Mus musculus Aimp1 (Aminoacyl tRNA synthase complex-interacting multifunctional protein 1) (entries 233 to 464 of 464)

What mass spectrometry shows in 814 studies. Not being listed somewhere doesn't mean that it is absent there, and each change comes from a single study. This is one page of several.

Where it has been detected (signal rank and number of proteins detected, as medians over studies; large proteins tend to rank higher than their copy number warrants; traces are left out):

* colon; rank 1100 of 3300 (12 studies, middle half 930 to 1500)
* bone marrow-derived dendritic cells; rank 980 of 2900 (2 studies, 880 to 1100)
* adipose tissue; rank 1500 of 6500 (1 study)
* superior mesenteric artery; rank 920 of 2400 (1 study)
* alveolar macrophages; rank 1200 of 4000 (1 study)
* 8-cell embryo; rank 810 of 1900 (4 studies, 580 to 1500)
* naive CD4+ T cells; rank 1000 of 3100 (1 study)
* astrocytes; rank 1500 of 6800 (2 studies, 1100 to 2000)
* splenic red pulp macrophages; rank 1500 of 6400 (1 study)
* brainstem; rank 1300 of 5000 (2 studies, 980 to 1700)
* tendon; rank 1000 of 3000 (2 studies, 810 to 1200)
* cerebral cortex; rank 1300 of 4800 (14 studies, middle half 1100 to 1600)
* cardiomyocytes; rank 1400 of 5800 (2 studies, 220 to 2700)
* colon absorptive progenitor cells; rank 780 of 1600 (1 study)
* alveolar type 2 cells; rank 1200 of 3700 (1 study)
* bone marrow monocytes; rank 1200 of 4100 (1 study)
* forepaw; rank 1100 of 3500 (1 study)
* late 2-cell embryo; rank 1400 of 5200 (2 studies)
* bone marrow-derived macrophages (Mus musculus with Mycobacterium avium); rank 900 of 2100 (1 study)
* sperm; rank 1300 of 4200 (3 studies, 1000 to 1400)
* Hoxb8-derived neutrophils; rank 1200 of 3900 (1 study)
* mixed forebrain culture; rank 1100 of 3300 (1 study)
* type II pneumocytes; rank 800 of 1600 (1 study)
* bone marrow inflammatory monocytes; rank 1700 of 6700 (1 study)
* naive CD8+ T cells; rank 1400 of 4700 (2 studies, 1300 to 1500)
* olfactory bulb; rank 1200 of 3600 (3 studies, 1000 to 3400)
* blood plasma; rank 830 of 1600 (2 studies, 160 to 1500)
* subcutaneous adipose tissue; rank 1600 of 6200 (2 studies, 1400 to 1800)
* bone marrow neutrophils; rank 1300 of 4000 (3 studies, 1100 to 1800)
* triceps brachii muscle; rank 930 of 2000 (1 study)
* dentate gyrus granule cell layer; rank 1300 of 3700 (1 study)
* femur; rank 1600 of 6200 (1 study)
* colon enterocytes; rank 810 of 1500 (1 study)
* kidney; rank 1500 of 5100 (23 studies, middle half 1300 to 1800)
* aorta; rank 1400 of 4200 (2 studies, 1000 to 1700)
* ventral tegmental area; rank 1200 of 3200 (1 study)
* metaphase II oocytes; rank 850 of 1600 (1 study)
* late 1-cell embryo; rank 1500 of 5200 (2 studies, 1500 to 1600)
* lung neutrophils; rank 1300 of 4000 (2 studies, 1000 to 1700)
* lung; rank 1600 of 5400 (20 studies, middle half 1200 to 1800)
* kidney tubules; rank 1700 of 6100 (2 studies, 1200 to 2200)
* monocytic MDSCs; rank 930 of 1900 (1 study)
* small intestine epithelium; rank 1400 of 4200 (2 studies, 880 to 2000)
* distal colon; rank 1700 of 6000 (1 study)
* prefrontal cortex; rank 1600 of 5600 (4 studies, 1100 to 1800)
* brown adipose tissue; rank 1500 of 4600 (9 studies, middle half 1200 to 1700)
* skin; rank 1100 of 2600 (4 studies, 940 to 1300)
* aortic arch; rank 980 of 1900 (2 studies, 600 to 1400)
* Th2 cells; rank 1900 of 7200 (2 studies, 1600 to 2200)
* gastric epithelial cells; rank 1500 of 4400 (1 study)
* pelvis; rank 1800 of 6100 (1 study)
* pulmonary artery smooth muscle cells; rank 1100 of 2200 (1 study)
* cochlea; rank 880 of 1500 (1 study)
* brain; rank 1600 of 4700 (44 studies, middle half 1300 to 1900)
* striatum; rank 1700 of 5400 (8 studies, middle half 1400 to 2000)
* proximal colon; rank 1800 of 5900 (1 study)
* thalamus; rank 2200 of 8800 (1 study)
* hippocampus; rank 1600 of 4500 (37 studies, middle half 1300 to 1900)
* forearm bone; rank 1900 of 6400 (1 study)
* hematopoietic stem cells; rank 1700 of 5100 (2 studies, 700 to 2700)
* sciatic nerve; rank 2000 of 6700 (4 studies, 1400 to 2100)
* heart infarct border zone; rank 1300 of 2900 (1 study)
* hypothalamus; rank 1700 of 5000 (8 studies, middle half 1300 to 2000)
* liver endothelial cells; rank 1600 of 4100 (1 study)
* granulosa cells; rank 1400 of 3200 (1 study)
* liver sinusoidal endothelial cells; rank 2000 of 6500 (1 study)
* Purkinje cells; rank 1300 of 2600 (1 study)
* dentate gyrus; rank 1600 of 3800 (2 studies, 1400 to 1800)
* colon (Mus musculus with Citrobacter rodentium); rank 1800 of 4700 (1 study)
* cerebellum; rank 1800 of 4500 (10 studies, middle half 1200 to 2300)
* abscess interface (Mus musculus with Staphylococcus aureus); rank 1200 of 2200 (1 study)
* nucleus accumbens; rank 2000 of 5400 (1 study)
* hepatocytes; rank 1700 of 3900 (5 studies, 520 to 2100)
* corpus callosum; rank 2000 of 5100 (2 studies, 1800 to 2200)
* blood basophils; rank 1700 of 3700 (1 study)
* cortex; rank 1400 of 2500 (5 studies, 480 to 1700)
* microglia; rank 2100 of 5600 (8 studies, middle half 1800 to 2400)
* spinal cord; rank 1700 of 3500 (3 studies, 990 to 2300)
* brain endothelial cells; rank 1900 of 4300 (5 studies, 1100 to 2300)
* saliva; rank 1600 of 2700 (1 study)
* kidney (Mus musculus with Mouse kidney parvovirus); rank 1400 of 2100 (1 study)
* kidney abscess (Mus musculus with Staphylococcus aureus); rank 1400 of 2100 (1 study)
* cerebrospinal fluid; rank 1700 of 2800 (1 study)
* cecal submucosal edema; rank 1400 of 2100 (1 study)
* frontal cortex; rank 2300 of 5400 (2 studies, 1400 to 3300)
* calvaria; rank 2100 of 4600 (1 study)
* mesangial cells; rank 1900 of 3500 (1 study)
* activated CD4+ T cells; rank 2200 of 4600 (2 studies, 2100 to 2300)
* glomerular endothelial cells; rank 2100 of 4000 (1 study)
* circle of Willis; rank 2100 of 4000 (1 study)
* cortical thymic epithelial cells; rank 1900 of 2900 (1 study)
* cortical GFP-negative cells; rank 2200 of 3900 (2 studies)
* hippocampal graft (Homo sapiens with Mus musculus); rank 4700 of 7600 (1 study)
* mammary xenograft tumor (Homo sapiens with Mus musculus); rank 5000 of 8100 (1 study)

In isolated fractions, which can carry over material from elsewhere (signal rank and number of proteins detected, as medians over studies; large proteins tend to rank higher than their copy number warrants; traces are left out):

* Engelbreth-Holm-Swarm sarcoma, extracellular matrix; rank 120 of 1600 (1 study)
* heart, membranes; rank 170 of 2700 (1 study)
* embryonic stem cells, ribosome pellet; rank 120 of 730 (1 study)
* J774 macrophages, light membranes; rank 260 of 3100 (1 study)
* iKras PDAC cells, OOPS organic phase; rank 260 of 2600 (1 study)
* Matrigel, extracellular matrix; rank 110 of 460 (1 study)
* neocortex, 80S ribosomes; rank 240 of 2200 (1 study)
* bone marrow, cytoplasm; rank 450 of 7300 (1 study)
* embryonic stem cells, ribosome-associated proteins; rank 150 of 730 (1 study)
* cortical neurons, membranes; rank 300 of 1900 (1 study)
* iKras PDAC cells, RNA-bound proteins (OOPS interface); rank 330 of 2200 (1 study)
* MC38 cells, culture medium; rank 300 of 1800 (1 study)
* fibroblasts, culture medium; rank 320 of 1900 (2 studies, 200 to 440)
* cancer-associated fibroblasts, culture medium; rank 450 of 3400 (1 study)
* embryonic stem cells, cytosol; rank 450 of 3300 (1 study)
* prostate dorsolateral lobe, extracellular matrix; rank 270 of 1200 (1 study)
* cortical neuron soma, soma; rank 620 of 5800 (1 study)
* hepatic stellate cells, cytosol; rank 470 of 3100 (1 study)
* liver, post-nuclear supernatant; rank 530 of 3800 (1 study)
* retina photoreceptor segments, photoreceptor segments; rank 480 of 3000 (1 study)
* C2C12 cells, cytoplasm; rank 720 of 6900 (1 study)
* small intestinal epithelial cells, cytosol; rank 640 of 4900 (1 study)
* gonadal white adipocytes, culture medium; rank 760 of 6900 (1 study)
* embryonic fibroblasts, chromatin gradient fraction 2; rank 400 of 1900 (1 study)
* neocortex, polysomes; rank 420 of 2000 (1 study)
* mesothelial cells, cytosol; rank 630 of 4200 (1 study)
* liver, nuclear extract; rank 800 of 6500 (1 study)
* skeletal muscle, soluble fraction; rank 550 of 3100 (1 study)
* MH-S cells, extracellular vesicles; rank 670 of 4300 (1 study)
* stem cells, chromatin; rank 680 of 4300 (1 study)
* macrophages, ribosomes; rank 400 of 1400 (1 study)
* kidney, nuclear extract; rank 910 of 7200 (1 study)
* blood plasma, extracellular vesicles; rank 430 of 1500 (1 study)
* hippocampus, cytosol; rank 980 of 7800 (1 study)
* pancreas, soluble fraction; rank 710 of 4000 (1 study)
* liver, mitochondria; rank 510 of 2000 (1 study)
* embryonic fibroblasts, culture medium; rank 550 of 2300 (2 studies, 230 to 860)
* leptotene/zygotene spermatocytes, chromatin; rank 470 of 1700 (1 study)
* primary myoblasts, cytoplasm; rank 720 of 3800 (1 study)
* cortical cultures, culture medium (Mus musculus with Human alphaherpesvirus 1); rank 590 of 2600 (1 study)
* cerebral cortex, cytosol; rank 1100 of 8200 (1 study)
* lung, extracellular vesicles; rank 710 of 3600 (1 study)
* lung, nuclear extract; rank 1000 of 7400 (1 study)
* embryonic fibroblasts, membranes; rank 730 of 3700 (1 study)
* frontal cortex, synaptosomes; rank 660 of 3000 (1 study)
* gastrocnemius muscle, soluble fraction; rank 830 of 4300 (1 study)
* cortical cultures, culture medium; rank 640 of 2500 (1 study)
* GT1-7 cells, mitochondria; rank 760 of 3400 (1 study)
* E0771 LM2 cells, plasma membrane; rank 760 of 3300 (1 study)
* pancreatic cancer cells, culture medium; rank 700 of 2800 (1 study)
* embryonic stem cells, mitotic chromosomes; rank 740 of 3100 (1 study)
* liver, cytoplasm; rank 1100 of 6600 (1 study)
* brain microvessels, microvascular fragments; rank 1400 of 9100 (1 study)
* heart, mitochondria; rank 830 of 3000 (1 study)
* embryonic stem cells, nucleus; rank 1100 of 5400 (2 studies, 980 to 1300)
* GT1-7 cells, light organelle pellet; rank 1000 of 3500 (1 study)
* brain endothelial cells, extracellular vesicles; rank 1300 of 4900 (1 study)
* heart left ventricle, soluble fraction; rank 1500 of 5500 (1 study)
* mesothelial cells, membranes; rank 1600 of 6000 (1 study)
* bone marrow, membranes; rank 2000 of 8500 (1 study)
* cerebral cortex, synaptoneurosomes; rank 2100 of 8600 (1 study)
* small intestinal epithelial cells, membranes; rank 1800 of 6400 (1 study)
* cerebral cortex, synaptosomes; rank 2100 of 8100 (1 study)
* hippocampus, synaptosomes; rank 2200 of 8100 (1 study)

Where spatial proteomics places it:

* cytosol; RAW264.7 cells
* cytoplasm; liver

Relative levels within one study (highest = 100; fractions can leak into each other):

* thymus 100, spleen 58, lung 23, kidney 14
* skeletal muscle 100, muscle-tendon junction 83, tendon 39
* BV-2 cells 100, cultured microglia 48, microglia 16
* liver 100, bone marrow 97, skeletal muscle 95, spleen 84, down to brain 47
* dorsal root ganglion 100, paw skin 40, sciatic nerve 21, dorsal spinal cord 18
* fractions of neural stem cells: cytosol 100, whole 49, nucleus 12
* fractions of 4T1 cells: motile vesicles 100, blebbisomes 60, large extracellular vesicles 43, small extracellular vesicles 39, down to 2800 g pellet 34

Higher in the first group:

* high-fat diet vs normal chow diet [aorta arch of adult male Ldlr-/- mice]: 4.9× (n=5)
* angiotensin II infusion vs saline [aorta segments of adult male Ldlr-/- mice]: 2× (n=48)
* LPS + IL-4 stimulation vs naive [primary B cells from mouse lymph nodes, activated in culture]: 1.9× (n=3)
* activated vs naive [primary B cells from mouse lymph nodes]: 1.8× (n=3)
* LPS and IL-4 (24 h) vs naive [CD19+ B cells sorted from lymph nodes of adult C57BL/6 mice]: 1.9× (n=3)
* anti-CD40 (40 h) vs naive [B cells purified from lymph nodes of adult C57BL/6 mice]: 1.6× (n=3)
* anti-CD40 + IL-4 (40 h) vs naive [B cells purified from lymph nodes of adult C57BL/6 mice]: 1.9× (n=3)
* anti-IgM (40 h) vs naive [B cells purified from lymph nodes of adult C57BL/6 mice]: 2.3× (n=3)
* anti-IgM + anti-CD40 (40 h) vs naive [B cells purified from lymph nodes of adult C57BL/6 mice]: 2.5× (n=3); this study has 2 more such comparisons
* blastocyst vs full-grown oocyte [blastocysts from C57BL/6J female x PWK/PhJ male mice, cultured in vitro from 8-cell embryos vs full-grown oocytes of C57BL/6J female mice]: 1.7× (n=2)
* CD3/CD28 stimulation for 48 h vs not stimulated, Foxk1 knockout [CD8+ T cells from wild-type mice]: 1.6× (n=4)
* serum/LIF steady state vs 2iL ground state [mouse E14Tg2a embryonic stem cells]: 1.6× (n=3)
* Ssbp1 knockout vs control [ultrapure mitochondria isolated from hearts of 17-week-old mice]: 1.5× (n=5)
* unilateral ureteral obstruction vs sham operation [kidney of adult mice]: 1.6× (n=5)
* hepatocyte Tsc1 knockout with RagA GTP vs wild type [livers of adult female mice after 24 h fasting]: 1.4× (n=4)
* hepatocyte-specific Atg7 knockout vs control [cytoplasmic fraction of livers from 3-month-old C57BL/6 mice]: 1.5×
* Tmem232 knockout vs wild type [sperm from the cauda epididymis of 8-week-old male mice]: 1.5× (n=3)
* activated (CD11a-positive) vs control (CD11a-negative) CD4+ T cells, in P2rx7 knockout mice [flow-sorted splenic CD4+ T cells from Plasmodium chabaudi-infected mice at day 6 of infection]: 1.6× (n=3)
* smooth muscle-specific LRP1 knockout vs wild type [superior mesenteric artery of 14-week-old mice]: 1.5× (n=4)

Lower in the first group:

* 3 months vs 1 month old, wild type [crude synaptic vesicle fraction from brains of mice]: 2× (n=3)
* CYLD-deficient vs wild-type, day 4 of reprogramming [mouse embryonic fibroblasts and early iPSC colonies during reprogramming with Yamanaka factors]: 1.7× (n=3)
* 8 weeks high-fat diet vs 8 weeks regular chow [epididymal visceral white adipose tissue of mice]: 3.6× (n=5)
* 4 weeks high-fat diet then 4 weeks chow vs 8 weeks regular chow [epididymal visceral white adipose tissue of mice]: 3.9× (n=5)
* COX10 knockout vs wild type [gastrocnemius muscle of adult male mice]: 2× (n=3)
* IFN-γ activation vs resting [phagosomes isolated from RAW264.7 mouse macrophages]: 1.9× (n=3)
* LPS (24 h) vs untreated [mouse RAW 264.7 macrophage cells]: 2.5× (n=3)
* p300/CBP double knockout (day 5) vs wild type [tibialis anterior skeletal muscle of adult mice]: 1.3× (n=3)

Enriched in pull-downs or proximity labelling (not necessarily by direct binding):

* LNPK BioID pull-down vs luciferase BioID control [BioID streptavidin pull-downs from cultured mouse cortical neurons]: 2.2× (n=3)
* BirA*-LSD1 pull-down vs BirA*-NLS, before retinoic acid [streptavidin pull-downs from mouse embryonic stem cells stably expressing BirA* fusion proteins]: 2.1× (n=4)
* BirA*-LSD1 pull-down vs BirA*-NLS, retinoic acid for 24 h [streptavidin pull-downs from mouse embryonic stem cells stably expressing BirA* fusion proteins]: 2.7× (n=4)
* FLAG-Eif4a2 isoform 1 pull-down vs empty FLAG vector [anti-FLAG pull-downs from Eif4a2-knockout mouse embryonic stem cells]: quantified only in Eif4a2 iso1 (n=3)
* FLAG-Eif4a2 PTC pull-down vs empty FLAG vector [anti-FLAG pull-downs from Eif4a2-knockout mouse embryonic stem cells]: quantified only in Eif4a2 PTC (n=3)
* GFP-N-WASP pull-down vs GFP alone, both stimulated with LPA for 15 min [GFP-Trap pull-downs from N-WASP CRISPR knockout mouse KPC pancreatic cancer cells stably expressing GFP or GFP-N-WASP]: 2.1× (n=3)
* GFP-liprin-α1 pull-down vs GFP alone, basal glucose [anti-GFP pull-downs from mouse MIN6 cells expressing GFP-liprin-α1 vs anti-GFP pull-downs from mouse MIN6 cells expressing GFP]: quantified only in Liprin basal (n=3)
* Biotin-pd7SK pull-down vs scrambled Biotin-scr control [streptavidin pull-downs with biotinylated RNA oligonucleotides from lysate of mouse NSC-34 cells]: 630× (n=3)
* R3 peptide pull-down vs A3 control peptide pull-down [pull-downs with biotinylated peptides from sciatic nerve axoplasm of mice]: quantified only in R3 peptide (n=3)
* R4 peptide pull-down vs N4 control peptide pull-down [pull-downs with biotinylated peptides from sciatic nerve axoplasm of mice]: quantified only in R4 peptide (n=3)
* B2 SINE 5' fragment RNA pull-down vs biotin-only pull-down [sciatic nerve axoplasm of mice, pulled down with biotinylated RNA]: 4.7× (n=3)
* B2 SINE 3' fragment RNA pull-down vs biotin-only pull-down [sciatic nerve axoplasm of mice, pulled down with biotinylated RNA]: 3.8× (n=3)
* EED pull-down from wild-type vs Eed knockout cells [anti-EED pull-downs from mouse trophoblast stem cells]: 2.1× (n=3)

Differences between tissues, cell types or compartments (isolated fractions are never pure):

* MoVes vs small EVs [extracellular vesicles from mouse 4T1 breast cancer cells]: 2.9× higher (n=3)
* MoVes vs large EVs [extracellular vesicles from mouse 4T1 breast cancer cells]: 1.9× higher (n=3)
* brain capillary fraction vs whole brain lysate [Mus musculus]: 1.6× lower (n=4)
* dentate gyrus granule cells vs CA pyramidal cells [Mus musculus]: 1.6× lower (n=2)
* dorsal spinal cord vs dorsal root ganglia [Mus musculus]: 5.3× lower (n=6)
* liver vs brain [Mus musculus]: 1.4× higher (n=2)
* liver vs brain [Mus musculus]: 1.6× higher (n=2)
* lung vs liver, ZT7 [Mus musculus nuclear extract]: 1.7× lower (n=3)
* nucleus vs whole cell input [mouse neural stem cells]: 4× lower (n=4)
* nucleus vs cytosol [mouse neural stem cells]: 8.3× lower (n=4)
* outer nuclear layer vs photoreceptor segments, in control mice [Mus musculus]: 5.3× lower (n=6)
* TIS vs parental cell lysate [Mus musculus T-cell blasts]: 6.5× lower (n=3)
* exosomes vs parental cell lysate [Mus musculus T-cell blasts]: 2.1× lower (n=3)
* exosomes vs parental cell lysate [Mus musculus T-cell blasts]: 8.8× lower (n=3)
* tendon vs central muscle [soleus muscle of mice, dissected into parts]: 2.5× lower (n=4)
* tendon vs muscle-tendon junction [soleus muscle of mice, dissected into parts]: 2.1× lower (n=4)
* thymus vs spleen [Mus musculus]: 1.5× higher (n=3)

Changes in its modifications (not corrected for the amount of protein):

* S107 phosphorylation (P31230): quizartinib (24 h) vs untreated [mouse Ba/F3 cells expressing FLT3-ITD with the insertion in the juxtamembrane domain]: 3.2× lower (n=4)
* S107 phosphorylation (P31230): etoposide (0.5 µM, 4 h) vs untreated [mouse embryonic stem cells grown in SILAC medium]: 2.8× lower (n=2)
* S107 phosphorylation (P31230): day 3 vs day 1 after plating, wild-type Erk1 [mouse NIH3T3 cell clones stably expressing human Erk1]: 3.6× lower (n=3)
* S107 phosphorylation (P31230): day 3 vs day 1 after plating, Erk1 R84H [mouse NIH3T3 cell clones stably expressing human Erk1]: 1.8× lower (n=3)
* S107 phosphorylation (P31230): day 3 vs day 1 after plating, Erk1 R84S [mouse NIH3T3 cell clones stably expressing human Erk1]: 2× lower (n=3)
* S138 phosphorylation (P31230): pilocarpine-induced status epilepticus vs mock treatment, both 4 h after, diazepam given to both [hippocampus of adult male C57BL/6N mice]: 1.6× lower (n=4)
* S138 phosphorylation (P31230): 32 °C vs 37 °C, both in 350 mOsm/l medium [quiescent primary lung fibroblasts from mice, grown to confluence in culture]: 2.7× lower (n=2)
* S99 phosphorylation (P31230): JAK2 V617F vs wild-type JAK2, both untreated [mouse Ba/F3 pro-B cells expressing JAK2]: 1.8× higher (n=4)